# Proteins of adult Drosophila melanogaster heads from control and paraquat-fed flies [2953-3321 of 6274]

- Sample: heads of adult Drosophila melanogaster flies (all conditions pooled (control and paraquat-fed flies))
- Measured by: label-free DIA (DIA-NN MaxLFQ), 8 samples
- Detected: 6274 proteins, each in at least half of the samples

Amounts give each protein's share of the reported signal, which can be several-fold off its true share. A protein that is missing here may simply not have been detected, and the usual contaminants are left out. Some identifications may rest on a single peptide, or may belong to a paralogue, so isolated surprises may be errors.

gene	protein name	share (ppm)
CG34384	Diacylglycerol kinase eta	30
Lipt1	LD05679p	30
Ect3	Beta-galactosidase	30
nAChRalpha1	Acetylcholine receptor subunit alpha-like 1	30
Skel	Protein Skeletor, isoforms D/E	30
mRpL11	Large ribosomal subunit protein uL11m	30
Dmel\CG13369	Ribokinase	30
TM9SF2	Transmembrane 9 superfamily member	30
Ama	Protein amalgam	30
DAAM	Dishevelled associated activator of morphogenesis, isoform D	30
FBgn 33734	LD23856p	30
Dmel\CG17739	F-spondin	30
mTTF	Transcription termination factor, mitochondrial	30
Nup50	Nuclear pore complex protein Nup50	30
Abcd1	ATP-binding cassette sub-family D member 1	30
Dmel\CG17224	FI09636p	30
mRpL40	Mitochondrial ribosomal protein L40	30
Hrd3	HMG-coA reductase degradation 3, isoform A	30
mRpS7	Small ribosomal subunit protein uS7m	30
Ranbp16	Ran-binding protein 16	30
TTLL4B	Tubulin tyrosine ligase-like 4B, isoform B	30
Trabd	RE12073p	30
Sp7	Serine protease 7	30
Otud6	ubiquitinyl hydrolase 1	30
Sf3a1	Splicing factor 3A subunit 1	30
DS01368.1	RE25285p	30
Coq5	2-methoxy-6-polyprenyl-1,4-benzoquinol methylase, mitochondrial	30
Cul3	Cullin 3, isoform F	29
UbcE2H	Ubiquitin-conjugating enzyme E2 H	29
Ns4	Guanine nucleotide-binding protein-like 1	29
Elmod	LD01482p	29
eIF2Bbeta	EG:100G10.3 protein	29
Alk	Anaplastic lymphoma kinase, isoform A	29
Patronin	Patronin	29
Frq2	Frequenin-2	29
mRpL15	39S ribosomal protein L15, mitochondrial	29
Q9VXA9	RE04047p	29
Dmel\CG10283	Uncharacterized protein, isoform C	29
Nhe3	Sodium/hydrogen exchanger	29
CG8230	Dymeclin	29
Pli	Protein pellino	29
CG30010	UPF0598 protein CG30010	29
Hil	Hillarin	29
Dmel\CG11211	RH26557p	29
ECSIT	Evolutionarily conserved signaling intermediate in Toll pathway, mitochondrial	29
Nup160	Nuclear pore complex protein Nup160 homolog	29
Ufd4	E3 ubiquitin-protein ligase Ufd4	29
Cyp4g15	Cytochrome P450 4g15	29
Prp4k	PRP4 pre-mRNA-processing factor 4 homolog	29
scf	Reticulocalbin-3	29
RagC-D	GH16429p	29
cm	Carmine, isoform A	29
Dmel\CG6006	IP17430p	29
anon2A5	RE28913p	29
cg17026	Inositol-1-monophosphatase	29
mRpS6	Small ribosomal subunit protein bS6m	29
Sdc	Syndecan	29
mxt	Eukaryotic translation initiation factor 4E-binding protein Mextli	29
Pcyt2	choline-phosphate cytidylyltransferase	29
cact	NF-kappa-B inhibitor cactus	29
twin	Poly(A)-specific ribonuclease	29
gro	Protein groucho	29
SRPK	SR protein kinase, isoform E	29
Nup58	Nuclear pore complex protein Nup58	29
beta-Man	Beta-Mannosidase, isoform A	29
cN-IIIB	7-methylguanosine phosphate-specific 5'-nucleotidase	29
CG43427	Uncharacterized protein CG43427	29
Dmel\CG30392	Uncharacterized protein, isoform A	29
Dmel\CG12766	Aldo_ket_red domain-containing protein	29
hdly	Hadley, isoform B	29
Cyp6a9	Cytochrome P450 6a9	29
Cypl	Peptidyl-prolyl cis-trans isomerase	29
NHP2	H/ACA ribonucleoprotein complex subunit 2	29
Nasp	Nuclear autoantigenic sperm protein homolog	29
Sec71	LD29171p	29
SP18	CLIP domain-containing serine protease	29
cert	Ceramide transfer protein	29
Mp	Multiplexin, isoform R	29
Tsp66E	Tetraspanin	29
Npc1a	Niemann-Pick type C-1a, isoform A	29
Mtmr6	Phosphatidylinositol-3-phosphate phosphatase	29
CG6136	Copper homeostasis protein cutC homolog	29
CG5412	Esterase CG5412	29
GluRS-m	Glutamyl-tRNA synthetase	29
PRAS40	LOBE	29
Pde9	High affinity cGMP-specific 3',5'-cyclic phosphodiesterase 9A	29
Dmel\CG11396	RE19263p	29
Pcif1	FI17508p1	29
CG7647	Carboxypeptidase	29
mRpS18B	28S ribosomal protein S18-2, mitochondrial	29
Dmel\CG5191	IP13792p	29
Dmel\CG13893	RE68566p	29
Ccz1	Vacuolar fusion protein CCZ1 homolog	29
Dmel\CG1764	Dimethylargininase	29
Dmel\CG12581	FI19613p1	28
U2A	Probable U2 small nuclear ribonucleoprotein A'	28
CG14261	Uncharacterized protein, isoform G	28
Tsp42Ef	Tetraspanin	28
Atg5	Autophagy protein 5	28
tnc	Tenectin isoform 1	28
Dmel\CG33116	FI05338p	28
Agpat4	1-Acylglycerol-3-phosphate O-acyltransferase 4, isoform A	28
beat-IIa	Beaten path IIa	28
Dmel\CG7943	SD08549p	28
Dmel\CG7300	Uncharacterized protein, isoform B	28
NaCP60E	Sodium channel protein 60E	28
aay	Phosphoserine phosphatase	28
Dmel\CG18528	RE57978p	28
Datp	Bis(5'-nucleosyl)-tetraphosphatase [asymmetrical]	28
ZnT63C	Zinc transporter 63C, isoform F	28
Ublcp1	Ubiquitin-like domain-containing CTD phosphatase 1	28
Dmel\CG4658	RE10231p	28
mora	Cysteine and histidine-rich domain-containing protein morgana	28
Glg1	Golgi complex-localized glycoprotein 1, isoform B	28
tobi	RE74917p	28
Madm	Nuclear receptor-binding protein homolog	28
Dmel\CG32052	Uncharacterized protein, isoform C	28
mRpL14	60S ribosomal protein L23	28
Dmel\CG6726	N-acyl-aliphatic-L-amino acid amidohydrolase	28
RpLP0-like	Ribosome assembly factor mrt4	28
FipoQ	F-box involved in polyQ pathogenesis, isoform A	28
Dmel\CG46320	Uncharacterized protein, isoform A	28
Ype	Protein yippee	28
Ifrd1	Interferon-related developmental regulator 1	28
kis	Kismet, isoform C	28
Dmel\CG14903	Aminoacyl-tRNA hydrolase	28
fon	Fondue, isoform B	28
mle	Dosage compensation regulator mle	28
CG5181	SOSS complex subunit B homolog	28
Arc2	Activity-regulated cytoskeleton associated protein 2	28
MetRS-m	Methionine--tRNA ligase, mitochondrial	28
PIG-S	Phosphatidylinositol glycan anchor biosynthesis class S	28
Exo84	Exocyst complex component 8	28
Dmel\CG6656	GH19849p	28
Hacd2	Very-long-chain (3R)-3-hydroxyacyl-CoA dehydratase	28
fdl	Probable beta-hexosaminidase fdl	28
GstT2	Glutathione S transferase T2	28
Dmel\CG1275	LD36721p	28
Vps8	Vacuolar protein sorting-associated protein 8 homolog	28
4E-T	Eukaryotic translation initiation factor 4E transporter	28
Rat1	5'-3' exoribonuclease 2 homolog	28
Dmel\CG1824	Mitochondrial potassium channel ATP-binding subunit	28
Dmel\CG1136	GH27759p	28
GAPcenA	GTPase activating protein and centrosome-associated, isoform B	28
Dmel\CG5853	FI22810p1	28
Sf3b2	LD45152p	28
Dscam2	Cell adhesion molecule Dscam2	27
Sema1a	Semaphorin-1A	27
CG5566	Uncharacterized protein, isoform C	27
CG17338	LD28489p	27
Dmel\CG4884	MIP05919p	27
Dmel\CG9330	ATP-binding cassette sub-family F member 3	27
Dmel\CG10809	Ankyrin repeat domain-containing protein 54	27
mRpL9	Large ribosomal subunit protein bL9m	27
Mettl3	N(6)-adenosine-methyltransferase MT-A70-like protein	27
Dmel\CG14598	RE40156p	27
Dmel\CG5112	LD38433p	27
garz	Gartenzwerg, isoform B	27
spg	Sponge, isoform E	27
Tnpo	Transportin-1	27
Dmel\CG5404	GH25012p	27
Usp39	Ubiquitin carboxyl-terminal hydrolase 39	27
MRG15	NuA4 complex subunit EAF3 homolog	27
Tat	Tyrosine aminotransferase	27
osa	Trithorax group protein osa	27
CG9393	Metaxin-1 homolog	27
Dmel\CG10418	U6 snRNA-associated Sm-like protein LSm2	27
Ctr1A	Copper transporter	27
EMC3	ER membrane protein complex subunit 3	27
GABA-B-R1	IP03705p	27
Pits	Protein interacting with Ttk69 and Sin3A, isoform D	27
prod	Regulatory protein zeste	27
Tsp42El	Tetraspanin	27
NKCC	GH09711p	27
Trs23	Trafficking protein particle complex subunit	27
EMC5	Membrane magnesium transporter	27
Dmel\CG14615	RE68036p	27
gce	Germ cell-expressed bHLH-PAS, isoform C	27
Dmel\CG5608	Protein VAC14 homolog	27
Sin3A	Sin3A, isoform G	27
Rilpl	RILP-like protein homolog	27
Taf5	Transcription initiation factor TFIID subunit 5	27
ukar	FI01405p	27
Swip-1	EF-hand domain-containing protein D2 homolog	27
Agps	Alkylglycerone-phosphate synthase	27
l(2)k14505	Lethal (2) k14505, isoform A	27
Dmel\CG18549	UNC93-like protein MFSD11	27
Gyf	GIGYF family protein Gyf	27
Lar	Tyrosine-protein phosphatase Lar	27
S6kII	Non-specific serine/threonine protein kinase	27
Slc25A46a	GH15472p	27
GstE11	Glutathione S transferase E11, isoform A	27
Sil1	Nucleotide exchange factor Sil1	27
slo	Calcium-activated potassium channel slowpoke	27
ome	Venom dipeptidyl peptidase 4	27
PTPMT1	Phosphatidylglycerophosphatase and protein-tyrosine phosphatase 1	27
Dmel\CG14715	Peptidylprolyl isomerase	27
spz	Protein spaetzle	27
Pnn	Pinin, isoform B	27
rb	AP-3 complex subunit beta	27
Mppe	Metallophosphoesterase, isoform E	27
Dmel\CG17124	GEO07393p1	27
ninaB	Carotenoid isomerooxygenase	27
EG:152A3.3	EG:152A3.3 protein	27
anon-WO0242455.53	Uncharacterized protein, isoform D	27
Dmel\CG13917	GH15728p	26
ima	LD36653p	26
Dmel\CG2519	LD36006p	26
Sytalpha	MIP05618p	26
CSN5	COP9 signalosome complex subunit 5	26
Ibf1	Insulator binding factor 1, isoform A	26
Dmel\CG6607	Coiled-coil domain-containing protein 128	26
AIMP3	AaRS-interacting multifunctional protein 3	26
beat-VII	Beaten path VII	26
Tpc1	Mitochondrial thiamine pyrophosphate carrier	26
Elp2	Elongator complex protein 2	26
Dmel\CG31769	RH26533p	26
Vha36-3	V-type proton ATPase subunit D 2	26
Ufl1	E3 UFM1-protein ligase 1 homolog	26
Nup133	Nuclear pore complex protein Nup133	26
Pal1	Peptidyl-alpha-hydroxyglycine alpha-amidating lyase 1	26
Rim2	Mitochondrial carrier protein Rim2	26
Mvd	Diphosphomevalonate decarboxylase	26
NUCB1	Nucleobindin 1	26
puml	Pummelig, isoform A	26
Dmel\CG12224	Aldo_ket_red domain-containing protein	26
Dmc1	Uncharacterized protein, isoform A	26
PPP4R2r	Serine/threonine-protein phosphatase 4 regulatory subunit 2	26
Syn1	IP02644p	26
Dmel\CG33995	GEO13330p1	26
Dif	Dorsal-related immunity factor Dif	26
Q9VA71	FI19924p1	26
indra	Zinc finger protein indra	26
betaTub60D	Tubulin beta-3 chain	26
Dmel\CG7071	RE40914p	26
Cip4	Cdc42-interacting protein 4, isoform B	26
cg6961	LD35981p	26
Gnpnat	Probable glucosamine 6-phosphate N-acetyltransferase	26
fliI	Protein flightless-1	26
CG2811	Putative gamma-glutamylcyclotransferase CG2811	26
Pi3K68D	Phosphatidylinositol-4-phosphate 3-kinase	26
Dmel\CG7182	LD21269p	26
Targ2	GH17661p	26
mop	Myopic	26
sordd1	RING-type E3 ubiquitin transferase	26
nolo	No long nerve cord, isoform C	26
CG17014	LD01461p	26
l(3)76BDm	FI18195p1	26
Dmel\CG10139	GH05836p	26
Map60	LD02709p	26
CstF50	Cleavage stimulation factor 50 kDa subunit	26
Arp10	Actin-related protein 10, isoform A	26
BcDNA:RH62365	acylphosphatase	26
pita	Zinc finger protein pita	26
NAAT1	Sodium-dependent nutrient amino acid transporter 1	26
Dmel\CG5828	4'-phosphopantetheine phosphatase	26
mino	BcDNA.GH07066	26
RhoGAP92B	Rho GTPase-activating protein 92B	26
FoxK	Forkhead box K, isoform N	26
Nepl19	Neprilysin-like 19	26
Atg7	Ubiquitin-like modifier-activating enzyme ATG7	25
Cyp6a17	Probable cytochrome P450 6a17	25
Dmel\CG1695	Small G protein signaling modulator 2	25
Alg3	Dolichyl-P-Man:Man5GlcNAc2-PP-dolichol alpha-1,3-mannosyltransferase Alg3	25
Cyp6t1	Probable cytochrome P450 6t1	25
Syx17	Syntaxin 17, isoform B	25
Cdc5	Cell division cycle 5, isoform A	25
DCTN5-p25	Dynactin 5, p25 subunit	25
Uaf1	WD repeat-containing protein 48 homolog	25
BcDNA:GH05582	Bloated, isoform D	25
stac	Protein unc-13 homolog 4B	25
Dmel\CG2681	E3 ubiquitin-protein ligase	25
Gnpat	Dihydroxyacetone phosphate acyltransferase, isoform C	25
RtcB	RNA-splicing ligase RtcB homolog	25
BEST:GH10831	RH54371p	25
Cbs	Cystathionine beta-synthase	25
capu	Protein cappuccino	25
BcDNA:GH07466	Uncharacterized protein, isoform D	25
Wnk	Serine/threonine-protein kinase Wnk	25
Dmel\CG18542	LD18367p	25
GstT3	Glutathione S transferase T3, isoform B	25
Iris	GH26159p	25
Gmppb	Mannose-1-phosphate guanylyltransferase catalytic subunit beta	25
Lip4	Lipase 4, isoform C	25
l(3)neo7	U6 snRNA-associated Sm-like protein LSm8	25
anon-WO0118547.80	FI21342p1	25
IntS11	Integrator complex subunit 11	25
tweek	Tweek, isoform J	25
mip120	Protein lin-54 homolog	25
smog	Smog, isoform D	25
Art1	Arginine methyltransferase 1	25
unc80	Protein unc-80 homolog	25
Dmel\CG43795	G_PROTEIN_RECEP_F3_4 domain-containing protein	25
snz	FI21262p1	25
Dmel\CG31370	IP10876p	25
Bdbt	Protein Bride of doubletime	25
STUB1	Carboxy terminus of Hsp70-interacting protein	25
Slbp	Histone RNA hairpin-binding protein	25
AAF47782	Uncharacterized protein, isoform E	25
dpr5	Defective proboscis extension response 5, isoform A	25
Mob3	MOB kinase activator-like 3	25
Dmel\CG10352	Uncharacterized protein	25
mbt	Serine/threonine-protein kinase PAK mbt	25
TBCC	Tubulin-folding cofactor C	25
nAChRalpha7	Nicotinic acetylcholine receptor alpha7, isoform E	25
PhLP2	Phosducin-like protein 2	25
Rga	Regulator of gene activity	25
mRpL51	Large ribosomal subunit protein mL51	25
Unr	RNA-binding protein Unr	25
Dmel\CG8245	FI18173p1	25
CG5134	Uncharacterized protein, isoform A	25
Ctps	CTP synthase	25
Dh44	Diuretic hormone 44, isoform A	25
Nulp1	BcDNA.GH11023	25
anon-EST:Posey113	LD13611p	25
stops	Ankyrin repeat and SOCS box protein 17	25
Bet5	Trafficking protein particle complex subunit	25
sra	Protein sarah	25
DmRH27	RNA helicase	25
Gmap	Golgi microtubule-associated protein, isoform D	24
psh	Serine protease persephone	24
Dmel\CG9706	Uncharacterized protein, isoform C	24
Rb97D	Ribonucleoprotein RB97D	24
EG:63B12.11	GEO02601p1	24
Dmel\CG13097	U3 small nucleolar ribonucleoprotein protein MPP10	24
U2af38	Splicing factor U2af 38 kDa subunit	24
Dmel\CG9581	GH19483p	24
Timmdc1	Complex I assembly factor TIMMDC1, mitochondrial	24
Strip	AT25231p	24
Dmel\CG2186	Uncharacterized protein, isoform C	24
trpl	Transient-receptor-potential-like protein	24
Nmdar1	Glutamate [NMDA] receptor subunit 1	24
Zw10	Centromere/kinetochore protein zw10	24
d4	D4, isoform A	24
O-fut1	GDP-fucose protein O-fucosyltransferase 1	24
Dmel\CG17260	LD44813p	24
Dmel\CG8485	SNF-related serine/threonine-protein kinase	24
CG30491;CG30495	NADP-retinol dehydrogenase	24
MEP-1	MEP-1, isoform A	24
ssx	EG:132E8.1 protein	24
vers	LD20590p	24
Cyp6w1	Probable cytochrome P450 6w1	24
Ipo9	Importin-9	24
tacc	Transforming acidic coiled-coil protein, isoform K	24
SelR	Methionine-R-sulfoxide reductase B1	24
wrm2	Wurmchen 2, isoform A	24
Sat	SD26038p	24
Dmel\CG11951	Aminopeptidase	24
CG33295	FI01864p	24
csul	Protein arginine N-methyltransferase 5	24
Dmel\CG4860	Short-chain specific acyl-CoA dehydrogenase, mitochondrial	24
Pym	Partner of Y14 and mago	24
qtc	Protein quick-to-court	24
MICU1	Calcium uptake protein 1 homolog, mitochondrial	24
Cyp309a2	Probable cytochrome P450 309a2	24
M1BP	LD30467p	24
Hsc70-1	Heat shock 70 kDa protein cognate 1	24
PpV	Serine/threonine-protein phosphatase 6 catalytic subunit	24
LPCAT	Lysophosphatidylcholine acyltransferase	24
fw	Furrowed, isoform A	24
Usp16-45	Ubiquitin carboxyl-terminal hydrolase 16/45	24
CG17528	Serine/threonine-protein kinase CG17528	24
Myo31DF	Unconventional myosin ID	24
wls	Protein wntless	24
CG14481	Uncharacterized protein	24
Dop1R1	Dopamine receptor 1	24
Snx17	LD15323p	24
mRpS18A	Large ribosomal subunit protein mL66	24
BG:DS04929.1	Anoctamin	24